# Glyceric acid (entries 1 to 193 of 386)

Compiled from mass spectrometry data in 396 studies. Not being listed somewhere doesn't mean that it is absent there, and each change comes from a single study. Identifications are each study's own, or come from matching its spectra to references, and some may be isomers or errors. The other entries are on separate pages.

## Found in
blood plasma (Homo sapiens)	44 studies
blood serum (Homo sapiens)	22 studies
liver (Mus musculus)	21 studies
blood serum (Mus musculus)	20 studies
blood plasma (Mus musculus)	14 studies
feces (Homo sapiens)	11 studies
feces (Mus musculus)	10 studies
urine (Homo sapiens)	9 studies
heart (Mus musculus)	9 studies
infected red blood cells (Plasmodium falciparum with Homo sapiens)	9 studies
K562 cells (Homo sapiens)	7 studies
kidney (Mus musculus)	7 studies
cerebrospinal fluid (Homo sapiens)	6 studies
cultured cells (Escherichia coli)	5 studies
bone marrow-derived macrophages (Mus musculus)	5 studies
liver (Homo sapiens)	4 studies
lung (Mus musculus)	4 studies
cecal contents (Mus musculus)	4 studies
quadriceps muscle (Mus musculus)	4 studies
cerebrospinal fluid (Mus musculus)	4 studies
feces (microbial community with Homo sapiens)	4 studies
skeletal muscle (Bos taurus)	3 studies
saliva (Homo sapiens)	3 studies
leaf (Lactuca sativa)	3 studies
CD8+ T cells (Mus musculus)	3 studies
skeletal muscle (Mus musculus)	3 studies
brain (Mus musculus)	3 studies
cecum (Mus musculus)	3 studies
hippocampus (Rattus norvegicus)	3 studies
cultured cells (Saccharomyces cerevisiae)	3 studies
leaf (Zea mays)	3 studies
shoot (Arabidopsis thaliana)	2 studies
leaf (Arabidopsis thaliana)	2 studies
root (Arabidopsis thaliana)	2 studies
uterine fluid (Bos taurus)	2 studies
blood serum (Canis lupus familiaris)	2 studies
whole body (Drosophila melanogaster)	2 studies
head (Drosophila melanogaster)	2 studies
A549 cells (Homo sapiens)	2 studies
pancreas (Homo sapiens)	2 studies
breast milk (Homo sapiens)	2 studies
PC-3 cells (Homo sapiens)	2 studies
MDA-MB-231 cells (Homo sapiens)	2 studies
U2OS cells (Homo sapiens)	2 studies
cerebellum (Homo sapiens)	2 studies
red blood cells (Homo sapiens)	2 studies
HEK293 cells (Homo sapiens)	2 studies
embryo (Hordeum vulgare)	2 studies
cecal contents (Mus musculus with Clostridium sporogenes)	2 studies
feces (Mus musculus with Clostridium sporogenes)	2 studies
cerebral cortex (Mus musculus)	2 studies
frontal cortex (Mus musculus)	2 studies
spleen (Mus musculus)	2 studies
liver (Rattus norvegicus)	2 studies
blood plasma (Rattus norvegicus)	2 studies
right ventricle (Rattus norvegicus)	2 studies
kernel (Zea mays)	2 studies
cultured cells (Acinetobacter johnsonii)	1 study
cultured cells (Acinetobacter radioresistens)	1 study
edible part (Allium cepa)	1 study
whole animal (Aphaenogaster picea)	1 study
seedling (Arabidopsis thaliana)	1 study
seedling shoots (Arabidopsis thaliana)	1 study
inflorescence (Arabidopsis thaliana)	1 study
cultured cells (Auxenochlorella protothecoides)	1 study
merozoites (Babesia divergens)	1 study
cultured cells (Bacillus subtilis)	1 study
cultured cells (Beauveria bassiana)	1 study
edible part (Beta vulgaris)	1 study
blood serum (Bos indicus)	1 study
blood plasma (Bos taurus)	1 study
hypocotyl explant (Brassica napus)	1 study
leaf (Brassica nigra)	1 study
cultured cells (Breviolum minutum)	1 study
whole animal (Caenorhabditis elegans)	1 study
L1 larva (Caenorhabditis elegans)	1 study
cultured cells (Candida albicans)	1 study
duodenum (Canis lupus familiaris)	1 study
ileum (Canis lupus familiaris)	1 study
colon (Canis lupus familiaris)	1 study
rectum (Canis lupus familiaris)	1 study
MDCK cells (Canis lupus familiaris)	1 study
blood plasma (Canis lupus familiaris)	1 study
feces (Canis lupus familiaris)	1 study
blood plasma (Capra hircus)	1 study
milk (Capra hircus)	1 study
edible part (Capsicum annuum)	1 study
whole larvae (Centroptilum triangulifer)	1 study
protonema (Ceratodon purpureus)	1 study
plant tissue (Clematis chinensis)	1 study
root (Cynodon transvaalensis with Belonolaimus longicaudatus)	1 study
larva (Danio rerio)	1 study
edible part (Daucus carota)	1 study
whole body (Drosophila pseudoobscura)	1 study
whole body (Drosophila sechellia)	1 study
whole body (Drosophila simulans)	1 study
larva (Duponchelia fovealis)	1 study
larva (Duponchelia fovealis with Beauveria bassiana)	1 study
fruit (Eriobotrya japonica)	1 study
colonized wood (Exidia glandulosa with Fagus sylvatica)	1 study
feces (Felis catus)	1 study
edible part (Fragaria x ananassa)	1 study
fruit (Fragaria x ananassa)	1 study
cultured cells (Haemophilus influenzae)	1 study
latex (Hevea brasiliensis)	1 study
MDA-MB-468 cells (Homo sapiens)	1 study
scalp (Homo sapiens)	1 study
pancreatic cyst fluid (Homo sapiens)	1 study
muscle (Homo sapiens)	1 study
HT-29 cells (Homo sapiens)	1 study
cord blood plasma (Homo sapiens)	1 study
blood serum (Homo sapiens with Plasmodium falciparum)	1 study
feces (Homo sapiens with microbial community)	1 study
fibroblasts (Homo sapiens)	1 study
thyroid (Homo sapiens)	1 study
hPSC-derived Schwann cells (Homo sapiens)	1 study
fallopian tube epithelial cells (Homo sapiens)	1 study
ovarian cancer cells (Homo sapiens)	1 study
left ventricle (Homo sapiens)	1 study
amniotic fluid (Homo sapiens)	1 study
inferior temporal gyrus (Homo sapiens)	1 study
multiple myeloma cells (Homo sapiens)	1 study
peripheral blood mononuclear cells (Homo sapiens)	1 study
tumor-associated myeloid cells (Homo sapiens)	1 study
colorectal cancer cells (Homo sapiens)	1 study
rectal tumor (Homo sapiens)	1 study
primary tumor (Homo sapiens)	1 study
metastatic tumor (Homo sapiens)	1 study
glioblastoma cells (Homo sapiens)	1 study
pulmonary artery smooth muscle cells (Homo sapiens)	1 study
lung tumor (Homo sapiens)	1 study
MIA PaCa-2 cells (Homo sapiens)	1 study
CAR-T cells (Homo sapiens)	1 study
SEM cells (Homo sapiens)	1 study
HEK293T cells (Homo sapiens)	1 study
red blood cells (Homo sapiens with Babesia divergens)	1 study
IMR-90 cells (Homo sapiens)	1 study
clear cell renal cell carcinoma (Homo sapiens)	1 study
kidney (Homo sapiens)	1 study
lymphoblastoid cell lines (Homo sapiens)	1 study
neural progenitor cells (Homo sapiens)	1 study
iPSC-derived forebrain neurons (Homo sapiens)	1 study
glioma stem cells (Homo sapiens)	1 study
shoot (Hordeum vulgare)	1 study
edible part (Lactuca sativa)	1 study
seed (Lens culinaris)	1 study
brain (Mesocricetus auratus)	1 study
juvenile (Metacarcinus magister)	1 study
blood plasma (Mirounga angustirostris)	1 study
cultured cells (Mortierella alpina)	1 study
colonized wood (Mucidula mucida with Fagus sylvatica)	1 study
gut (Mus musculus)	1 study
bone marrow (Mus musculus)	1 study
hindbrain (Mus musculus)	1 study
induced pluripotent stem cells (Mus musculus)	1 study
embryonic stem cells (Mus musculus)	1 study
feces (Mus musculus with Bacteroides acidifaciens)	1 study
feces (Mus musculus with Clostridia)	1 study
feces (Mus musculus with Escherichia coli)	1 study
cecal contents (Mus musculus with Clostridioides difficile)	1 study
blood serum (Mus musculus with Pseudomonas aeruginosa)	1 study
tumor interstitial fluid (Mus musculus)	1 study
blood (Mus musculus)	1 study
kidney cortex (Mus musculus)	1 study
small intestine contents (Mus musculus)	1 study
urine (Mus musculus)	1 study
cecal contents (Mus musculus with Bacteroides thetaiotaomicron with Clostridium sporogenes with Escherichia coli)	1 study
cecal contents (Mus musculus with Bacteroides thetaiotaomicron with Clostridium sporogenes with Escherichia coli with Clostridioides difficile)	1 study
cecal contents (Mus musculus with Bacteroides thetaiotaomicron with Collinsella aerofaciens with Eubacterium rectale with Parabacteroides distasonis with Edwardsiella tarda)	1 study
cecal contents (Mus musculus with Bacteroides thetaiotaomicron with Collinsella aerofaciens with Eubacterium rectale with Parabacteroides distasonis with Edwardsiella tarda with Clostridium sporogenes)	1 study
cecal contents (Mus musculus with Bacteroides thetaiotaomicron)	1 study
cecal contents (Mus musculus with Anaerostipes sp.)	1 study
cecal contents (Mus musculus with Citrobacter portucalensis)	1 study
feces (Mus musculus with Bacteroides thetaiotaomicron with Collinsella aerofaciens with Eubacterium rectale with Parabacteroides distasonis with Edwardsiella tarda)	1 study
feces (Mus musculus with Bacteroides thetaiotaomicron with Collinsella aerofaciens with Eubacterium rectale with Parabacteroides distasonis with Edwardsiella tarda with Clostridium sporogenes)	1 study
feces (Mus musculus with Bacteroides thetaiotaomicron)	1 study
feces (Mus musculus with Anaerostipes sp.)	1 study
feces (Mus musculus with Citrobacter portucalensis)	1 study
blood serum (Mus musculus with Citrobacter portucalensis)	1 study
blood plasma (Mus musculus with Plasmodium chabaudi)	1 study
hippocampus (Mus musculus)	1 study
hypothalamus (Mus musculus)	1 study
medulla (Mus musculus)	1 study
midbrain (Mus musculus)	1 study
olfactory bulb (Mus musculus)	1 study
pons (Mus musculus)	1 study
thalamus (Mus musculus)	1 study
basal ganglia (Mus musculus)	1 study
retina (Mus musculus)	1 study
retinal pigment epithelium (Mus musculus)	1 study
stress erythroid progenitors (Mus musculus)	1 study
cecum (Mus musculus with Escherichia coli)	1 study
hematopoietic stem and progenitor cells (Mus musculus)	1 study